**Proteins in fresh, never-frozen human blood serum from surgical clinic patients (pilot cohort)**

Blood was drawn from adult patients at a surgical oncology department with benign or malignant disease, allowed to clot, and spun down to serum. A small portion of each serum was digested straight away without ever being frozen and measured by data-independent acquisition mass spectrometry. Several aliquots were taken from each patient, so the samples represent fewer people than samples.

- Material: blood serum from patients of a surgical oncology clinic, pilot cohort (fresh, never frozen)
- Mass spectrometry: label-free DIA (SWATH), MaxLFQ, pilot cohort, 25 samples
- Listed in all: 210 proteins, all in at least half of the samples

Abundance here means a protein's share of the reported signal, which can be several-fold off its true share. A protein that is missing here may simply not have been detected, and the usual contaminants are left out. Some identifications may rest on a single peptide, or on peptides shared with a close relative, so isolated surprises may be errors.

| Rank | Gene | Protein name | Abundance (%) |
| --- | --- | --- | --- |
| 1 | ALB | Albumin | 15 |
| 2 | IGKC | Immunoglobulin kappa constant | 7.7 |
| 3 | IGHG1 | Immunoglobulin heavy constant gamma 1 | 6.3 |
| 4 | SERPINA1 | Alpha-1-antitrypsin | 5.8 |
| 5 | HP | Haptoglobin | 5 |
| 6 | APOA1 | Apolipoprotein A-I | 4.8 |
| 7 | HPX | Hemopexin | 4.1 |
| 8 | IGHG2 | Immunoglobulin heavy constant gamma 2 | 4 |
| 9 | TF | Serotransferrin | 3.9 |
| 10 | A2M | Alpha-2-macroglobulin | 2.7 |
| 11 | SERPINA3 | Alpha-1-antichymotrypsin | 2.4 |
| 12 | ORM1 | Alpha-1-acid glycoprotein 1 | 2.1 |
| 13 | IGHA1 | Immunoglobulin heavy constant alpha 1 | 2 |
| 14 | C3 | Complement C3 | 1.8 |
| 15 | IGHM | Immunoglobulin heavy constant mu | 1.4 |
| 16 | APOA2 | Apolipoprotein A-II | 1 |
| 17 | CP | Ceruloplasmin | 1 |
| 18 | A1BG | Alpha-1B-glycoprotein | 0.99 |
| 19 | IGKV4-1 | Immunoglobulin kappa variable 4-1 | 0.89 |
| 20 | VTN | Vitronectin | 0.88 |
| 21 | IGKV3-20 | Immunoglobulin kappa variable 3-20 | 0.88 |
| 22 | SERPING1 | Plasma protease C1 inhibitor | 0.77 |
| 23 | AMBP | Protein AMBP | 0.72 |
| 24 | APOB | Apolipoprotein B-100 | 0.71 |
| 25 | CLU | Clusterin | 0.65 |
| 26 | APOC3 | Apolipoprotein C-III | 0.64 |
| 27 | C4BPA | C4b-binding protein alpha chain | 0.64 |
| 28 | KNG1 | Kininogen-1 | 0.63 |
| 29 | ITIH4 | Inter-alpha-trypsin inhibitor heavy chain H4 | 0.61 |
| 30 | IGHG4 | Immunoglobulin heavy constant gamma 4 | 0.61 |
| 31 | APOH | Beta-2-glycoprotein 1 | 0.57 |
| 32 | TTR | Transthyretin | 0.57 |
| 33 | PLG | Plasminogen | 0.54 |
| 34 | AHSG | Alpha-2-HS-glycoprotein | 0.52 |
| 35 | GC | Vitamin D-binding protein | 0.47 |
| 36 | CFH | Complement factor H | 0.45 |
| 37 | APOC2 | Apolipoprotein C-II | 0.44 |
| 38 | ORM2 | Alpha-1-acid glycoprotein 2 | 0.44 |
| 39 | ITIH2 | Inter-alpha-trypsin inhibitor heavy chain H2 | 0.41 |
| 40 | CFB | Complement factor B | 0.39 |
| 41 | APOA4 | Apolipoprotein A-IV | 0.38 |
| 42 | IGHG3 | Immunoglobulin heavy constant gamma 3 | 0.37 |
| 43 | F2 | Prothrombin | 0.36 |
| 44 | APOC1 | Apolipoprotein C-I | 0.35 |
| 45 | FN1 | Fibronectin | 0.35 |
| 46 | SERPIND1 | Heparin cofactor 2 | 0.33 |
| 47 | ITIH1 | Inter-alpha-trypsin inhibitor heavy chain H1 | 0.33 |
| 48 | APOD | Apolipoprotein D | 0.33 |
| 49 | AZGP1 | Zinc-alpha-2-glycoprotein | 0.32 |
| 50 | HRG | Histidine-rich glycoprotein | 0.32 |
| 51 | SERPINC1 | Antithrombin-III | 0.31 |
| 52 | HBA1 | Hemoglobin subunit alpha | 0.3 |
| 53 | LRG1 | Leucine-rich alpha-2-glycoprotein | 0.28 |
| 54 | JCHAIN | Immunoglobulin J chain | 0.28 |
| 55 | RBP4 | Retinol-binding protein 4 | 0.27 |
| 56 | APOE | Apolipoprotein E | 0.25 |
| 57 | PON1 | Serum paraoxonase/arylesterase 1 | 0.24 |
| 58 | AFM | Afamin | 0.24 |
| 59 | AGT | Angiotensinogen | 0.24 |
| 60 | IGHA2 | Immunoglobulin heavy constant alpha 2 | 0.22 |
| 61 | CFI | Complement factor I | 0.2 |
| 62 | APCS | Serum amyloid P-component | 0.19 |
| 63 | C4A | Complement C4-A | 0.19 |
| 64 | C9 | Complement component C9 | 0.19 |
| 65 | SERPINF2 | Alpha-2-antiplasmin | 0.18 |
| 66 | PPBP | Platelet basic protein | 0.18 |
| 67 | C5 | Complement C5 | 0.17 |
| 68 | SERPINA6 | Corticosteroid-binding globulin | 0.16 |
| 69 | PROS1 | Vitamin K-dependent protein S | 0.16 |
| 70 | C1S | Complement C1s subcomponent | 0.15 |
| 71 | F12 | Coagulation factor XII | 0.15 |
| 72 | C1QC | Complement C1q subcomponent subunit C | 0.14 |
| 73 | IGHV3-49 | Immunoglobulin heavy variable 3-49 | 0.13 |
| 74 | GSN | Gelsolin | 0.13 |
| 75 | PON3 | Serum paraoxonase/lactonase 3 | 0.13 |
| 76 | F11 | Coagulation factor XI | 0.13 |
| 77 | C4B | Complement C4-B | 0.13 |
| 78 | KLKB1 | Plasma kallikrein | 0.12 |
| 79 | CD5L | CD5 antigen-like | 0.12 |
| 80 | PGLYRP2 | N-acetylmuramoyl-L-alanine amidase | 0.11 |
| 81 | C1QA | Complement C1q subcomponent subunit A | 0.11 |
| 82 | C7 | Complement component C7 | 0.1 |
| 83 | LUM | Lumican | 0.1 |
| 84 | C1QB | Complement C1q subcomponent subunit B | 0.097 |
| 85 | C6 | Complement component C6 | 0.097 |
| 86 | ITIH3 | Inter-alpha-trypsin inhibitor heavy chain H3 | 0.096 |
| 87 | IGLV8-61 | Immunoglobulin lambda variable 8-61 | 0.095 |
| 88 | C1R | Complement C1r subcomponent | 0.093 |
| 89 | IGKV1-5 | Immunoglobulin kappa variable 1-5 | 0.087 |
| 90 | C4BPB | C4b-binding protein beta chain | 0.087 |
| 91 | CPN2 | Carboxypeptidase N subunit 2 | 0.083 |
| 92 | IGLV1-51 | Immunoglobulin lambda variable 1-51 | 0.083 |
| 93 | APOM | Apolipoprotein M | 0.077 |
| 94 | PF4 | Platelet factor 4 | 0.077 |
| 95 | SERPINF1 | Pigment epithelium-derived factor | 0.075 |
| 96 | CPB2 | Carboxypeptidase B2 | 0.075 |
| 97 | SAA1 | Serum amyloid A-1 protein | 0.072 |
| 98 | SERPINA4 | Kallistatin | 0.07 |
| 99 | C8G | Complement component C8 gamma chain | 0.068 |
| 100 | APOL1 | Apolipoprotein L1 | 0.067 |
| 101 | C2 | Complement C2 | 0.066 |
| 102 | C8B | Complement component C8 beta chain | 0.066 |
| 103 | IGHV4-28 | Immunoglobulin heavy variable 4-28 | 0.064 |
| 104 | SAA4 | Serum amyloid A-4 protein | 0.06 |
| 105 | IGFALS | Insulin-like growth factor-binding protein complex acid labile subunit | 0.06 |
| 106 | HPR | Haptoglobin-related protein | 0.058 |
| 107 | LPA | Apolipoprotein(a) | 0.056 |
| 108 | SERPINA7 | Thyroxine-binding globulin | 0.054 |
| 109 | IGHV5-51 | Immunoglobulin heavy variable 5-51 | 0.053 |
| 110 | IGLV9-49 | Immunoglobulin lambda variable 9-49 | 0.052 |
| 111 | ATRN | Attractin | 0.052 |
| 112 | F13B | Coagulation factor XIII B chain | 0.05 |
| 113 | LBP | Lipopolysaccharide-binding protein | 0.05 |
| 114 | IGLV1-40 | Immunoglobulin lambda variable 1-40 | 0.047 |
| 115 | HABP2 | Factor VII-activating protease | 0.046 |
| 116 | CLEC3B | Tetranectin | 0.045 |
| 117 | THBS1 | Thrombospondin-1 | 0.044 |
| 118 | IGHD | Immunoglobulin heavy constant delta | 0.044 |
| 119 | LGALS3BP | Galectin-3-binding protein | 0.044 |
| 120 | IGHV3-72 | Immunoglobulin heavy variable 3-72 | 0.044 |
| 121 | F9 | Coagulation factor IX | 0.042 |
| 122 | SHBG | Sex hormone-binding globulin | 0.041 |
| 123 | CPN1 | Carboxypeptidase N catalytic chain | 0.04 |
| 124 | F10 | Coagulation factor X | 0.039 |
| 125 | FCN3 | Ficolin-3 | 0.039 |
| 126 | C8A | Complement component C8 alpha chain | 0.036 |
| 127 | GPX3 | Glutathione peroxidase 3 | 0.035 |
| 128 | GPLD1 | Phosphatidylinositol-glycan-specific phospholipase D | 0.034 |
| 129 | IGHV3-64D | Immunoglobulin heavy variable 3-64D | 0.034 |
| 130 | SELENOP | Selenoprotein P | 0.031 |
| 131 | VWF | von Willebrand factor | 0.031 |
| 132 | IGKV1-17 | Immunoglobulin kappa variable 1-17 | 0.03 |
| 133 | FBLN1 | Fibulin-1 | 0.029 |
| 134 | CRP | C-reactive protein | 0.029 |
| 135 | IGFBP3 | Insulin-like growth factor-binding protein 3 | 0.028 |
| 136 | APOF | Apolipoprotein F | 0.028 |
| 137 | HBD | Hemoglobin subunit delta | 0.028 |
| 138 | BCHE | Cholinesterase | 0.028 |
| 139 | CFHR2 | Complement factor H-related protein 2 | 0.028 |
| 140 | ECM1 | Extracellular matrix protein 1 | 0.027 |
| 141 | LCAT | Phosphatidylcholine-sterol acyltransferase | 0.026 |
| 142 | BTD | Biotinidase | 0.025 |
| 143 | F5 | Coagulation factor V | 0.024 |
| 144 | C1RL | Complement C1r subcomponent-like protein | 0.023 |
| 145 | FGA | Fibrinogen alpha chain | 0.021 |
| 146 | PROC | Vitamin K-dependent protein C | 0.021 |
| 147 | CD14 | Monocyte differentiation antigen CD14 | 0.021 |
| 148 | IGLV2-18 | Immunoglobulin lambda variable 2-18 | 0.02 |
| 149 | PZP | Pregnancy zone protein | 0.02 |
| 150 | CFP | Properdin | 0.019 |
| 151 | IGF2 | Insulin-like growth factor 2 | 0.019 |
| 152 | PLTP | Phospholipid transfer protein | 0.019 |
| 153 | SERPINA10 | Protein Z-dependent protease inhibitor | 0.018 |
| 154 | PCYOX1 | Prenylcysteine oxidase 1 | 0.018 |
| 155 | GP1BA | Platelet glycoprotein Ib alpha chain | 0.018 |
| 156 | SPARC | SPARC | 0.018 |
| 157 | LYZ | Lysozyme C | 0.018 |
| 158 | CFD | Complement factor D | 0.018 |
| 159 | FETUB | Fetuin-B | 0.018 |
| 160 | MASP1 | Mannan-binding lectin serine protease 1 | 0.017 |
| 161 | PRG4 | Proteoglycan 4 | 0.017 |
| 162 | CFHR4 | Complement factor H-related protein 4 | 0.017 |
| 163 | IGHV3-64 | Immunoglobulin heavy variable 3-64 | 0.017 |
| 164 | HGFAC | Hepatocyte growth factor activator serine protease | 0.017 |
| 165 | SELL | L-selectin | 0.017 |
| 166 | MASP2 | Mannan-binding lectin serine protease 2 | 0.016 |
| 167 | LYVE1 | Lymphatic vessel endothelial hyaluronic acid receptor 1 | 0.016 |
| 168 | TGFBI | Transforming growth factor-beta-induced protein ig-h3 | 0.016 |
| 169 | PROZ | Vitamin K-dependent protein Z | 0.016 |
| 170 | CFHR1 | Complement factor H-related protein 1 | 0.016 |
| 171 | IGHV3-15 | Immunoglobulin heavy variable 3-15 | 0.015 |
| 172 | CNDP1 | Beta-Ala-His dipeptidase | 0.015 |
| 173 | APOC4 | Apolipoprotein C-IV | 0.015 |
| 174 | MST1 | Hepatocyte growth factor-like protein | 0.015 |
| 175 | IGHV3-38 | Probable non-functional immunoglobulin heavy variable 3-38 | 0.015 |
| 176 | IGHV1-2 | Immunoglobulin heavy variable 1-2 | 0.015 |
| 177 | CA1 | Carbonic anhydrase 1 | 0.015 |
| 178 | EFEMP1 | EGF-containing fibulin-like extracellular matrix protein 1 | 0.015 |
| 179 | CD44 | CD44 antigen | 0.015 |
| 180 | SAA2 | Serum amyloid A-2 protein | 0.014 |
| 181 | IGLV6-57 | Immunoglobulin lambda variable 6-57 | 0.014 |
| 182 | IGKV1-16 | Immunoglobulin kappa variable 1-16 | 0.014 |
| 183 | APMAP | Adipocyte plasma membrane-associated protein | 0.014 |
| 184 | PIGR | Polymeric immunoglobulin receptor | 0.014 |
| 185 | IGHV6-1 | Immunoglobulin heavy variable 6-1 | 0.014 |
| 186 | IGHV2-26 | Immunoglobulin heavy variable 2-26 | 0.013 |
| 187 | SERPINA5 | Plasma serine protease inhibitor | 0.013 |
| 188 | MBL2 | Mannose-binding protein C | 0.013 |
| 189 | FGB | Fibrinogen beta chain | 0.013 |
| 190 | CFHR5 | Complement factor H-related protein 5 | 0.013 |
| 191 | FCN2 | Ficolin-2 | 0.013 |
| 192 | FGG | Fibrinogen gamma chain | 0.012 |
| 193 | CRTAC1 | Cartilage acidic protein 1 | 0.012 |
| 194 | CDH5 | Cadherin-5 | 0.012 |
| 195 | ADIPOQ | Adiponectin | 0.012 |
| 196 | FCGBP | IgGFc-binding protein | 0.012 |
| 197 | QSOX1 | Sulfhydryl oxidase 1 | 0.012 |
| 198 | CETP | Cholesteryl ester transfer protein | 0.012 |
| 199 | IGLV3-19 | Immunoglobulin lambda variable 3-19 | 0.012 |
| 200 | IGLV3-9 | Immunoglobulin lambda variable 3-9 | 0.012 |
| 201 | VASN | Vasorin | 0.011 |
| 202 | TFRC | Transferrin receptor protein 1 | 0.01 |
| 203 | PRDX2 | Peroxiredoxin-2 | 0.01 |
| 204 | LAMP2 | Lysosome-associated membrane glycoprotein 2 | 0.01 |
| 205 | SPP2 | Secreted phosphoprotein 24 | 0.01 |
| 206 | IL1RAP | Interleukin-1 receptor accessory protein | 0.0097 |
| 207 | ANPEP | Aminopeptidase N | 0.0096 |
| 208 | F13A1 | Coagulation factor XIII A chain | 0.0094 |
| 209 | DBH | Dopamine beta-hydroxylase | 0.0092 |
| 210 | MAN1A1 | Mannosyl-oligosaccharide 1,2-alpha-mannosidase IA | 0.0087 |

Albumin, immunoglobulin constant chains, alpha-1-antitrypsin, haptoglobin, apolipoprotein A-I and transferrin lead the list, the expected make-up of serum dominated by liver-secreted proteins and antibodies. Values are each protein's share of the total measured signal, not absolute amounts. Only the mid- to high-abundance part of the serum proteome is covered by this method.